**Danio rerio rap1gds1 (Rap1 GTPase-GDP dissociation stimulator 1) [A0A8M9Q945]**

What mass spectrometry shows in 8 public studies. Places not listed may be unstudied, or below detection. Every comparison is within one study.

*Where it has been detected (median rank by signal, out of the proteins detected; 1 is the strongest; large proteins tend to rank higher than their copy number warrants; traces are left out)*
• telencephalon; rank 300 of 700 (1 study)
• tectum and habenula; rank 340 of 720 (1 study)
• eye; rank 760 of 2700 (1 study)
• gastrointestinal tract; rank 820 of 1700 (1 study)
• larva; rank 1600 of 6000 (1 study)
• atrium; rank 1800 of 5300 (1 study)
• sperm; rank 1700 of 4700 (1 study)
• ventricle; rank 2600 of 5000 (1 study)
• larval trunk; rank 3500 of 5700 (1 study)
• embryo; rank 4900 of 7700 (1 study)